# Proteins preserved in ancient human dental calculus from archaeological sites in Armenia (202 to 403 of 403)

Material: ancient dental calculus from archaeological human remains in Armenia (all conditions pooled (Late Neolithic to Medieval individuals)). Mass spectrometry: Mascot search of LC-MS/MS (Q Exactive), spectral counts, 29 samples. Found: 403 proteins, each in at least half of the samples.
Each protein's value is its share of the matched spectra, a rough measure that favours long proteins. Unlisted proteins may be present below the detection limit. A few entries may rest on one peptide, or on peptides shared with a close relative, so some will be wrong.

Gene name,Protein,Organism,Abundance (%)
rpsC,Small ribosomal subunit protein uS3,Beutenbergia cavernae,0.077
fba,Fructose-bisphosphate aldolase,Corynebacterium glutamicum,0.077
pgm,Phosphoglucomutase,Escherichia coli,0.076
pgk,Phosphoglycerate kinase,Renibacterium salmoninarum,0.074
fusA,Elongation factor G,Beutenbergia cavernae,0.074
gcvPB,Probable glycine dehydrogenase (decarboxylating) subunit 2,Coxiella burnetii,0.074
rpoA,DNA-directed RNA polymerase subunit alpha,Corynebacterium diphtheriae,0.074
eno,Enolase,Frankia casuarinae,0.074
HSA2,Heat shock protein 70 2,Pichia angusta,0.074
pgk,Phosphoglycerate kinase,Bacteroides thetaiotaomicron,0.073
yoaH,Putative methyl-accepting chemotaxis protein YoaH,Bacillus subtilis,0.073
astB,N-succinylarginine dihydrolase,Nitrosospira multiformis,0.072
atpA,ATP synthase subunit alpha,Acidovorax ebreus,0.071
groES,Co-chaperonin GroES,Nocardia farcinica,0.071
mdh,Malate dehydrogenase,Cutibacterium acnes,0.071
atpA,V-type ATP synthase alpha chain,Halobacterium salinarum,0.07
gyaR,Glyoxylate reductase,Thermococcus kodakarensis,0.069
glgA,Glycogen synthase,Anaeromyxobacter sp.,0.069
mraZ,Transcriptional regulator MraZ,Frankia alni,0.068
arcB,"Ornithine carbamoyltransferase, catabolic",Chromobacterium violaceum,0.068
tuf1,Elongation factor Tu 1,Shewanella baltica,0.068
TRM1,Tripartite terminase subunit 1,Equine herpesvirus 1,0.068
groEL,Chaperonin GroEL,Aquifex aeolicus,0.067
gpmA,"2,3-bisphosphoglycerate-dependent phosphoglycerate mutase",Streptomyces coelicolor,0.067
hag,Flagellin,Bacillus subtilis,0.067
eno,Enolase,Methanococcus aeolicus,0.067
GUSB,Beta-glucuronidase,Chlorocebus aethiops,0.067
cfpA,Cytoplasmic filament protein A,Treponema pallidum,0.067
ligA,DNA ligase,Methylobacterium nodulans,0.066
RM25_0213,PPi-type phosphoenolpyruvate carboxykinase,Propionibacterium freudenreichii,0.066
unc-104,Kinesin-like protein unc-104,Drosophila melanogaster,0.066
rpsJ,Small ribosomal subunit protein uS10,Clavibacter michiganensis,0.066
guaA,GMP synthase [glutamine-hydrolyzing],Corynebacterium ammoniagenes,0.066
SERPINB6,Serpin B6,Homo sapiens,0.065
tuf1,Elongation factor Tu,Methylococcus capsulatus,0.065
At1g15890,Probable disease resistance protein At1g15890,Arabidopsis thaliana,0.065
KRT10,"Keratin, type I cytoskeletal 10",Canis lupus,0.065
upp,Uracil phosphoribosyltransferase,Burkholderia cenocepacia,0.065
nqrA,Na(+)-translocating NADH-quinone reductase subunit A,Chromohalobacter salexigens,0.065
NGR_a03830,Uncharacterized short-chain type dehydrogenase/reductase y4eL,Sinorhizobium fredii,0.064
aceE,Pyruvate dehydrogenase E1 component,Mycolicibacterium smegmatis,0.064
ecpC,Fimbrial protein EcpC,Eikenella corrodens,0.064
dnaK,Chaperone protein DnaK,Lactobacillus acidophilus,0.063
SAHH,Adenosylhomocysteinase,Triticum aestivum,0.063
PIM1,"Lon protease homolog, mitochondrial",Saccharomyces cerevisiae,0.063
trkA,Trk system potassium uptake protein TrkA,Streptomyces coelicolor,0.063
rplV,Large ribosomal subunit protein uL22,Bifidobacterium animalis,0.062
CRP,C-reactive protein,Homo sapiens,0.062
nadE,NH(3)-dependent NAD(+) synthetase,Geotalea uraniireducens,0.062
ubx3,UBX domain-containing protein 3,Schizosaccharomyces pombe,0.062
ettA,Energy-dependent translational throttle protein EttA,Mycobacterium tuberculosis,0.062
aptf-4,Transcription factor aptf-4,Caenorhabditis elegans,0.062
mtrA,DNA-binding response regulator MtrA,Mycobacterium bovis,0.062
MEPE,Matrix extracellular phosphoglycoprotein,Homo sapiens,0.061
frr,Ribosome-recycling factor,Blochmanniella pennsylvanica,0.061
tuf,Elongation factor Tu,Mycobacterium bovis,0.061
groEL,Chaperonin GroEL,Deinococcus deserti,0.06
pdhC,Dihydrolipoyllysine-residue acetyltransferase component of pyruvate dehydrogenase complex,Geobacillus stearothermophilus,0.06
codY,Global transcriptional regulator CodY,Streptococcus equi,0.06
tuf1,Elongation factor Tu,Solibacter usitatus,0.06
thcA,EPTC-inducible aldehyde dehydrogenase,Rhodococcus erythropolis,0.06
SDN4,Putative small RNA degrading nuclease 4,Arabidopsis thaliana,0.059
ZG16B,Zymogen granule protein 16 homolog B,Homo sapiens,0.059
TTR,Transthyretin,Homo sapiens,0.058
mdh,Malate dehydrogenase,Saccharopolyspora erythraea,0.057
CP,Ceruloplasmin,Homo sapiens,0.057
secY,Protein translocase subunit SecY,Streptomyces coelicolor,0.056
ATG2B,Autophagy-related protein 2 homolog B,Homo sapiens,0.056
TKT,Transketolase,Homo sapiens,0.055
groES,Co-chaperonin GroES,Buchnera aphidicola,0.055
aroK,Shikimate kinase,Chlorobium chlorochromatii,0.055
TEX2,Testis-expressed protein 2,Homo sapiens,0.054
rpsJ,Small ribosomal subunit protein uS10,Streptococcus gordonii,0.054
MAP10,Microtubule-associated protein 10,Homo sapiens,0.054
arcB,"Ornithine carbamoyltransferase, catabolic",Borreliella afzelii,0.054
rpoB,DNA-directed RNA polymerase subunit beta,Acholeplasma laidlawii,0.054
ucpA,Oxidoreductase UcpA,Escherichia coli,0.054
arcB,"Ornithine carbamoyltransferase, catabolic",Bacillus licheniformis,0.054
upp,Uracil phosphoribosyltransferase,Bifidobacterium longum,0.053
pduA,Bacterial microcompartment shell protein PduA,Citrobacter freundii,0.053
GGH,Gamma-glutamyl hydrolase,Homo sapiens,0.053
pheT,Phenylalanine--tRNA ligase beta subunit,Prochlorococcus marinus,0.053
atpD,ATP synthase subunit beta,Lawsonia intracellularis,0.053
glgC,Glucose-1-phosphate adenylyltransferase,Corynebacterium kroppenstedtii,0.052
C2CD4A,C2 calcium-dependent domain-containing protein 4A,Homo sapiens,0.052
rpsH,Small ribosomal subunit protein uS8,Syntrophomonas wolfei,0.052
purC,Phosphoribosylaminoimidazole-succinocarboxamide synthase,Campylobacter jejuni,0.052
atpA,ATP synthase subunit alpha,Bifidobacterium adolescentis,0.052
por,Major outer membrane protein P.IB,Neisseria sicca,0.052
rpoA,DNA-directed RNA polymerase subunit alpha,Cutibacterium acnes,0.052
codY,Global transcriptional regulator CodY,Alkalihalobacillus clausii,0.051
SPO0224,NDP-polyphosphate phosphotransferase 1,Ruegeria pomeroyi,0.051
atpA,ATP synthase subunit alpha,Brucella abortus,0.05
rpoB,DNA-directed RNA polymerase subunit beta,Bifidobacterium adolescentis,0.05
mspA,Major outer membrane protein MspA,Treponema maltophilum,0.05
arsR1,Arsenic resistance transcriptional regulator ArsR1,Pseudomonas putida,0.05
rnfC,Ion-translocating oxidoreductase complex subunit C,Haemophilus influenzae,0.05
coaD,Phosphopantetheine adenylyltransferase,Carboxydothermus hydrogenoformans,0.049
gpd2,Glyceraldehyde-3-phosphate dehydrogenase 2,Agaricus bisporus,0.049
rpoA,DNA-directed RNA polymerase subunit alpha,Huperzia lucidula,0.049
PRP45,Pre-mRNA-processing protein 45,Kluyveromyces lactis,0.049
PPDK,"Pyruvate, phosphate dikinase 1, chloroplastic",Arabidopsis thaliana,0.049
ddmA1,"Dicamba O-demethylase 1, ferredoxin reductase component",Stenotrophomonas maltophilia,0.049
hisC,Histidinol-phosphate aminotransferase,Cytophaga hutchinsonii,0.049
ligA,DNA ligase,Wolbachia pipientis,0.048
pncB1,Nicotinate phosphoribosyltransferase pncB1,Mycobacterium tuberculosis,0.048
Prkdc,DNA-dependent protein kinase catalytic subunit,Mus musculus,0.047
mod,Type III restriction-modification enzyme StyLTI Mod subunit,Salmonella typhimurium,0.047
rpsC,Small ribosomal subunit protein uS3,Arthrobacter sp.,0.047
hutI,Imidazolonepropionase,Aromatoleum aromaticum,0.047
ffh,Signal recognition particle protein,Buchnera aphidicola,0.047
atpA,ATP synthase subunit alpha,Mycobacterium avium,0.046
gcvPB,Probable glycine dehydrogenase (decarboxylating) subunit 2,Thermotoga neapolitana,0.046
B4GALNT3,"Beta-1,4-N-acetylgalactosaminyltransferase 3",Homo sapiens,0.046
AHSG,Alpha-2-HS-glycoprotein,Homo sapiens,0.045
RP448,Uncharacterized protein RP448,Rickettsia prowazekii,0.045
rps19,Small ribosomal subunit protein uS19c,Aneura mirabilis,0.045
gap,Glyceraldehyde-3-phosphate dehydrogenase,Bacteroides fragilis,0.045
serS,Serine--tRNA ligase,Clavibacter michiganensis,0.045
occM,Octopine transport system permease protein OccM,Rhizobium meliloti,0.045
mtaD1,5-methylthioadenosine/S-adenosylhomocysteine deaminase 1,Archaeoglobus fulgidus,0.045
fhs,Formate--tetrahydrofolate ligase,Methanocorpusculum labreanum,0.044
SLX4,Structure-specific endonuclease subunit SLX4,Magnaporthe oryzae,0.044
bcd,"Acyl-CoA dehydrogenase, short-chain specific",Clostridium acetobutylicum,0.044
tuf,Elongation factor Tu,Carsonella ruddii,0.044
rpoA,DNA-directed RNA polymerase subunit alpha,Agrobacterium fabrum,0.044
MG428,Uncharacterized protein MG428,Mycoplasma genitalium,0.044
AKAP4,A-kinase anchor protein 4,Homo sapiens,0.043
grdB,Glycine reductase complex component B subunit gamma,Symbiobacterium thermophilum,0.043
MYOM1,Myomesin-1,Homo sapiens,0.043
moaA,"GTP 3',8-cyclase",Staphylococcus aureus,0.043
tdh1,Glyceraldehyde-3-phosphate dehydrogenase 1,Schizosaccharomyces pombe,0.042
upp,Uracil phosphoribosyltransferase,Renibacterium salmoninarum,0.042
tuf,Elongation factor Tu,Nocardioides sp.,0.042
atpD,ATP synthase subunit beta,Acidothermus cellulolyticus,0.042
atpF,ATP synthase subunit b,Prochlorococcus marinus,0.042
rplW,Large ribosomal subunit protein uL23,Corynebacterium aurimucosum,0.042
groEL1,Chaperonin GroEL 1,Acaryochloris marina,0.042
Q9NH48,Arginine kinase,Eriocheir sinensis,0.042
gapA,Glyceraldehyde-3-phosphate dehydrogenase,Mycolicibacterium smegmatis,0.041
groEL4,Chaperonin GroEL 4,Frankia alni,0.041
Aox1,Aldehyde oxidase 1,Rattus norvegicus,0.04
gapA,Glyceraldehyde-3-phosphate dehydrogenase 1,Bacillus subtilis,0.04
rps3,Small ribosomal subunit protein uS3c,Amborella trichopoda,0.04
cofC,2-phospho-L-lactate guanylyltransferase,Methanobrevibacter ruminantium,0.04
myo2,Myosin type-2 heavy chain 1,Schizosaccharomyces pombe,0.04
ponA,Penicillin-binding protein 1A,Streptococcus oralis,0.04
PolE1,DNA polymerase epsilon catalytic subunit 1,Drosophila melanogaster,0.04
pnp,Polyribonucleotide nucleotidyltransferase,Ruminiclostridium cellulolyticum,0.04
pgi1,Glucose-6-phosphate isomerase 1,Geobacillus stearothermophilus,0.04
pfkA,ATP-dependent 6-phosphofructokinase,Propionibacterium freudenreichii,0.039
thyA,Thymidylate synthase,Pasteurella multocida,0.039
PFKP,"ATP-dependent 6-phosphofructokinase, platelet type",Homo sapiens,0.039
PTC4,Protein phosphatase 2C homolog 4,Saccharomyces cerevisiae,0.039
rpsB,Small ribosomal subunit protein uS2,Bordetella avium,0.039
cheD,Probable chemoreceptor glutamine deamidase CheD,Methanococcus maripaludis,0.039
tuf,Elongation factor Tu,Gluconacetobacter diazotrophicus,0.039
LIP1,Lipase 1,Candida albicans,0.039
hisZ,ATP phosphoribosyltransferase regulatory subunit,Cupriavidus pinatubonensis,0.039
ATXR5,Histone-lysine N-methyltransferase ATXR5,Arabidopsis thaliana,0.038
xnp-1,Transcriptional regulator ATRX homolog,Caenorhabditis elegans,0.038
P0DOX8,Immunoglobulin lambda-1 light chain,Homo sapiens,0.038
rpsD,Small ribosomal subunit protein uS4,Streptococcus agalactiae,0.038
eno,Enolase,Flavobacterium psychrophilum,0.038
tyrS,Tyrosine--tRNA ligase,Malacoplasma penetrans,0.038
eno,Enolase,Bacillus anthracis,0.038
pgi,Glucose-6-phosphate isomerase,Corynebacterium glutamicum,0.038
malP,Maltodextrin phosphorylase,Escherichia coli,0.037
valS,Valine--tRNA ligase,Coxiella burnetii,0.037
nuoD,NADH-quinone oxidoreductase subunit D,Helicobacter hepaticus,0.037
proB,Glutamate 5-kinase,Deinococcus radiodurans,0.037
slc-25a10,Mitochondrial dicarboxylate carrier,Caenorhabditis elegans,0.037
Cyp6a22,Cytochrome P450 6a22,Drosophila melanogaster,0.037
SHANK3,SH3 and multiple ankyrin repeat domains protein 3,Homo sapiens,0.036
purD,Phosphoribosylamine--glycine ligase,Bacillus subtilis,0.036
MMP9,Matrix metalloproteinase-9,Homo sapiens,0.036
rho,Transcription termination factor Rho,Allochromatium vinosum,0.036
fhs,Formate--tetrahydrofolate ligase,Carboxydothermus hydrogenoformans,0.036
P80190,"Lysozyme C, kidney isozyme",Ovis aries,0.035
rpoA,DNA-directed RNA polymerase subunit alpha,Clavibacter michiganensis,0.035
ackA2,Acetate kinase 2,Lactococcus lactis,0.035
galU,UTP--glucose-1-phosphate uridylyltransferase,Mycoplasma pneumoniae,0.035
tnaA,Tryptophanase,Escherichia coli,0.035
RBL20,Rhomboid-like protein 20,Arabidopsis thaliana,0.035
glmM,Phosphoglucosamine mutase,Alkaliphilus metalliredigens,0.034
dnaE,DNA polymerase III subunit alpha,Bacillus subtilis,0.034
gmhB,"Probable D-glycero-D-manno-heptose-1,7-bisphosphate 7-phosphatase",Thermoplasma acidophilum,0.034
PHY1,Phytochrome 1,Physcomitrium patens,0.033
atpD,ATP synthase subunit beta,Herpetosiphon aurantiacus,0.033
cheY,Chemotaxis protein CheY,Thermotoga maritima,0.033
fhs,Formate--tetrahydrofolate ligase,Fervidobacterium nodosum,0.033
ygeX,Diaminopropionate ammonia-lyase,Escherichia coli,0.032
ribH,"6,7-dimethyl-8-ribityllumazine synthase",Agathobacter rectalis,0.032
XPNPEP3,Xaa-Pro aminopeptidase 3,Homo sapiens,0.032
irtA,Mycobactin import ATP-binding/permease protein IrtA,Mycobacterium bovis,0.032
KLHL34,Kelch-like protein 34,Homo sapiens,0.031
rbfA,Ribosome-binding factor A,Cutibacterium acnes,0.031
mnmE,tRNA modification GTPase MnmE,Thermotoga maritima,0.031
rsmH,Ribosomal RNA small subunit methyltransferase H,Mycobacterium bovis,0.031
tasS,Hybrid PKS-NRPS synthetase tasS,Hapsidospora irregularis,0.031
ROPGAP6,Rho GTPase-activating protein 6,Arabidopsis thaliana,0.03
rplF,Large ribosomal subunit protein uL6,Rhodospirillum rubrum,0.03